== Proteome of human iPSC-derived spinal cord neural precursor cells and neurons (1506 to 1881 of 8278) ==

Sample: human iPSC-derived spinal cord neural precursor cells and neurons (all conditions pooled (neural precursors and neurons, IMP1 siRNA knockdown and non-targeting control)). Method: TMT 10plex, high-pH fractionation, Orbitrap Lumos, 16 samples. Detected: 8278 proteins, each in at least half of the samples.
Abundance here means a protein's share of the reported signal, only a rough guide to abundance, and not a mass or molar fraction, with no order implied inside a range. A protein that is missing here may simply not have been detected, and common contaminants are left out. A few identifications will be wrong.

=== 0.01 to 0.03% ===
- AAK1 [Q2M2I8]
- AASDHPPT [Q9NRN7]
- ABHD10 [Q9NUJ1]
- ABR [Q12979]
- ACOX1 [Q15067]
- ACP2 [P11117]
- ACTL6A [O96019]
- ADD3 [Q9UEY8]
- ADGRG1 [Q9Y653]
- ADGRV1 [Q8WXG9]
- ADK [P55263]
- ADRM1 [Q16186]
- ADSS2 [P30520]
- AGK [Q53H12]
- AGO1 [Q9UL18]
- AK2 [P54819]
- AKAP8 [O43823]
- AKR7A2 [O43488]
- ALDH1B1 [P30837]
- ALDOC [P09972]
- ANP32B [Q92688]
- AP3B1 [O00203]
- APC [P25054]
- APLP2 [Q06481]
- ARF4 [P18085]
- ARHGEF11 [O15085]
- ARL3 [P36405]
- ARPC4 [P59998]
- ASH2L [Q9UBL3]
- ASMTL [O95671]
- ATAD2B [Q9ULI0]
- ATP1B3 [P54709]
- ATP2C1 [P98194]
- ATXN2 [Q99700]
- BCAS2 [O75934]
- BCAT1 [P54687]
- BRD1 [O95696]
- CADM1 [Q9BY67]
- CADM3 [Q8N126]
- CALD1 [Q05682]
- CAMK2D [Q13557]
- CAMKV [Q8NCB2]
- CAP2 [P40123]
- CAPZA1 [P52907]
- CARM1 [Q86X55]
- CAT [P04040]
- CBR1 [P16152]
- CCDC22 [O60826]
- CCDC47 [Q96A33]
- CDV3 [Q9UKY7]
- CEP250 [Q9BV73]
- CETN2 [P41208]
- CHL1 [O00533]
- CLCC1 [Q96S66]
- CLPB [Q9H078]
- CLTB [P09497]
- CLU [P10909]
- CMPK1 [P30085]
- CNOT3 [O75175]
- CNPY2 [Q9Y2B0]
- CNTFR [P26992]
- CNTN1 [Q12860]
- COMT [P21964]
- CORO1B [Q9BR76]
- CORO2B [Q9UQ03]
- COX4I1 [P13073]
- COX5B [P10606]
- COX6B1 [P14854]
- CPNE1 [Q99829]
- CPSF3 [Q9UKF6]
- CRK [P46108]
- CSK [P41240]
- CTSB [P07858]
- CTTNBP2NL [Q9P2B4]
- CYC1 [P08574]
- DCAF1 [Q9Y4B6]
- DCTN3 [O75935]
- DDX41 [Q9UJV9]
- DDX50 [Q9BQ39]
- DHCR7 [Q9UBM7]
- DHTKD1 [Q96HY7]
- DHX16 [O60231]
- DIS3L2 [Q8IYB7]
- DNAJC10 [Q8IXB1]
- DNAJC11 [Q9NVH1]
- DNAJC9 [Q8WXX5]
- DNM2 [P50570]
- DOCK1 [Q14185]
- DPM1 [O60762]
- DTYMK [P23919]
- EFL1 [Q7Z2Z2]
- EHBP1 [Q8NDI1]
- EIF1AX [P47813]
- EIF2AK2 [P19525]
- EIF2B1 [Q14232]
- EIF3M [Q7L2H7]
- ELOA [Q14241]
- ELP1 [O95163]
- EML1 [O00423]
- EPHA3 [P29320]
- EPM2AIP1 [Q7L775]
- ERBIN [Q96RT1]
- ERH [P84090]
- ESYT2 [A0FGR8]
- EXD2 [Q9NVH0]
- EXOC3 [O60645]
- EXOC6B [Q9Y2D4]
- FAM120A [Q9NZB2]
- FARSA [Q9Y285]
- FAT1 [Q14517]
- FDPS [P14324]
- FEN1 [P39748]
- FIP1L1 [Q6UN15]
- FKBP9 [O95302]
- FMN2 [Q9NZ56]
- FMR1 [Q06787]
- FOCAD [Q5VW36]
- FRYL [O94915]
- FTSJ3 [Q8IY81]
- FXR2 [P51116]
- G3BP2 [Q9UN86]
- GALNT2 [Q10471]
- GAR1 [Q9NY12]
- GATAD2B [Q8WXI9]
- GBE1 [Q04446]
- GET3 [O43681]
- GLUD1 [P00367]
- GNG2 [P59768]
- GNPAT [O15228]
- GPATCH8 [Q9UKJ3]
- GPC1 [P35052]
- GPM6A [P51674]
- GPX4 [P36969]
- GRIP1 [Q9Y3R0]
- GRPEL1 [Q9HAV7]
- GSK3B [P49841]
- GSR [P00390]
- GSTM3 [P21266]
- GTPBP1 [O00178]
- GYS1 [P13807]
- H3Y2 [P0DPK5]
- HACD3 [Q9P035]
- HEXA [P06865]
- HMGN3 [Q15651]
- HMOX2 [P30519]
- IDI1 [Q13907]
- IFT140 [Q96RY7]
- ILK [Q13418]
- INPP5F [Q9Y2H2]
- INPPL1 [O15357]
- IRF2BPL [Q9H1B7]
- ISYNA1 [Q9NPH2]
- ITPR2 [Q14571]
- JPT2 [Q9H910]
- KPNA2 [P52292]
- LARS2 [Q15031]
- LEMD2 [Q8NC56]
- LEMD3 [Q9Y2U8]
- LMAN1 [P49257]
- LRCH2 [Q5VUJ6]
- LTN1 [O94822]
- LZIC [Q8WZA0]
- MAGED1 [Q9Y5V3]
- MAGI1 [Q96QZ7]
- MAP1S [Q66K74]
- MAPK8IP3 [Q9UPT6]
- MAPRE2 [Q15555]
- MARK3 [P27448]
- MAT2B [Q9NZL9]
- MCM3AP [O60318]
- MED12 [Q93074]
- MFAP1 [P55081]
- MFN2 [O95140]
- MICAL3 [Q7RTP6]
- MON2 [Q7Z3U7]
- MRPL37 [Q9BZE1]
- MRPS27 [Q92552]
- MRPS5 [P82675]
- MSI1 [O43347]
- MTPN [P58546]
- MYL6 [P60660]
- NAE1 [Q13564]
- NAPB [Q9H115]
- NAXE [Q8NCW5]
- NCAM2 [O15394]
- NCDN [Q9UBB6]
- NCOR1 [O75376]
- NCSTN [Q92542]
- NDUFA10 [O95299]
- NDUFAF4 [Q9P032]
- NDUFS3 [O75489]
- NDUFV2 [P19404]
- NEDD8 [Q15843]
- NELFB [Q8WX92]
- NFXL1 [Q6ZNB6]
- NME1 [P15531]
- NOP2 [P46087]
- NPC2 [P61916]
- NRDC [O43847]
- NT5C2 [P49902]
- NUCB2 [P80303]
- NUDCD1 [Q96RS6]
- NUP54 [Q7Z3B4]
- NUP85 [Q9BW27]
- NUP88 [Q99567]
- OAT [P04181]
- OPTN [Q96CV9]
- OS9 [Q13438]
- OXSR1 [O95747]
- PACSIN2 [Q9UNF0]
- PAFAH1B2 [P68402]
- PAPSS1 [O43252]
- PAXBP1 [Q9Y5B6]
- PBDC1 [Q9BVG4]
- PCBP2 [Q15366]
- PCNP [Q8WW12]
- PDE4DIP [Q5VU43]
- PEA15 [Q15121]
- PGM2 [Q96G03]
- PGM3 [O95394]
- PHF6 [Q8IWS0]
- PHLDB1 [Q86UU1]
- PI4KA [P42356]
- PICALM [Q13492]
- PIGS [Q96S52]
- PIN1 [Q13526]
- PIN4 [Q9Y237]
- PLCB4 [Q15147]
- PLD3 [Q8IV08]
- PLEKHA5 [Q9HAU0]
- PLOD1 [Q02809]
- PLXNA2 [O75051]
- PLXNA4 [Q9HCM2]
- PML [P29590]
- PPFIA2 [O75334]
- PPIL1 [Q9Y3C6]
- PPIL4 [Q8WUA2]
- PPM1B [O75688]
- PPP1R18 [Q6NYC8]
- PPP4R1 [Q8TF05]
- PPWD1 [Q96BP3]
- PREPL [Q4J6C6]
- PRKRA [O75569]
- PRPH [P41219]
- PSD3 [Q9NYI0]
- PSMB5 [P28074]
- PSMB7 [Q99436]
- PSMD5 [Q16401]
- PTCD3 [Q96EY7]
- PTPRD [P23468]
- PUM1 [Q14671]
- QKI [Q96PU8]
- RAB18 [Q9NP72]
- RAB2A [P61019]
- RAB35 [Q15286]
- RABL6 [Q3YEC7]
- RAC1 [P63000]
- RAI1 [Q7Z5J4]
- RALGAPB [Q86X10]
- RANBP3 [Q9H6Z4]
- RANBP6 [O60518]
- RASA1 [P20936]
- RBM15 [Q96T37]
- RBM22 [Q9NW64]
- RBM27 [Q9P2N5]
- RBM5 [P52756]
- RBM8A [Q9Y5S9]
- RELN [P78509]
- REPS1 [Q96D71]
- RIC8A [Q9NPQ8]
- ROBO1 [Q9Y6N7]
- RP2 [O75695]
- RPL15 [P61313]
- RPL27 [P61353]
- RPRD1B [Q9NQG5]
- RPS15 [P62841]
- RPS23 [P62266]
- RTCA [O00442]
- RTN3 [O95197]
- SARS2 [Q9NP81]
- SCAF4 [O95104]
- SCYL2 [Q6P3W7]
- SEL1L [Q9UBV2]
- SELENOH [Q8IZQ5]
- SEPTIN5 [Q99719]
- SEPTIN6 [Q14141]
- SESTD1 [Q86VW0]
- SETD2 [Q9BYW2]
- SETDB1 [Q15047]
- SH3GL1 [Q99961]
- SKIC8 [Q9GZS3]
- SLC25A1 [P53007]
- SLC25A12 [O75746]
- SLC39A10 [Q9ULF5]
- SMARCD1 [Q96GM5]
- SMPD3 [Q9NY59]
- SMPD4 [Q9NXE4]
- SNAP25 [P60880]
- SNAP91 [O60641]
- SNRNP40 [Q96DI7]
- SNU13 [P55769]
- SORBS2 [O94875]
- SPAST [Q9UBP0]
- SRC [P12931]
- SRGAP2 [O75044]
- SRSF5 [Q13243]
- SSBP1 [Q04837]
- STAG2 [Q8N3U4]
- STAT3 [P40763]
- STOML2 [Q9UJZ1]
- STUB1 [Q9UNE7]
- STX12 [Q86Y82]
- SUGP1 [Q8IWZ8]
- SUN1 [O94901]
- SUPV3L1 [Q8IYB8]
- SV2A [Q7L0J3]
- SYN1 [P17600]
- SYNM [O15061]
- TAOK1 [Q7L7X3]
- TBC1D24 [Q9ULP9]
- TBC1D9B [Q66K14]
- TBCE [Q15813]
- TCAF1 [Q9Y4C2]
- TCEA1 [P23193]
- TENM4 [Q6N022]
- THOC5 [Q13769]
- TM9SF4 [Q92544]
- TMED2 [Q15363]
- TMED9 [Q9BVK6]
- TMOD3 [Q9NYL9]
- TMX3 [Q96JJ7]
- TNPO2 [O14787]
- TOMM40 [O96008]
- TPM2 [P07951]
- TPM3 [P06753]
- TRA2B [P62995]
- TRIM36 [Q9NQ86]
- TSG101 [Q99816]
- TSN [Q15631]
- TTC1 [Q99614]
- TUBA1A [Q71U36]
- TUT4 [Q5TAX3]
- U2AF1 [Q01081]
- UBE2I [P63279]
- UBE4A [Q14139]
- UBE4B [O95155]
- UBLCP1 [Q8WVY7]
- UBR1 [Q8IWV7]
- UMPS [P11172]
- UNC13B [O14795]
- UPF2 [Q9HAU5]
- USP8 [P40818]
- VCPIP1 [Q96JH7]
- VEZT [Q9HBM0]
- VPS11 [Q9H270]
- VPS29 [Q9UBQ0]
- VPS45 [Q9NRW7]
- VPS4A [Q9UN37]
- WARS1 [P23381]
- WDFY3 [Q8IZQ1]
- WDR19 [Q8NEZ3]
- WDR3 [Q9UNX4]
- WDR37 [Q9Y2I8]
- WDR48 [Q8TAF3]
- WDR82 [Q6UXN9]
- XPC [Q01831]
- XRCC1 [P18887]
- YKT6 [O15498]
- YME1L1 [Q96TA2]
- ZC3H15 [Q8WU90]
- ZMPSTE24 [O75844]
- ZNF318 [Q5VUA4]
- ZNF512B [Q96KM6]
- ZW10 [O43264]
- ZYX [Q15942]
- ZZEF1 [O43149]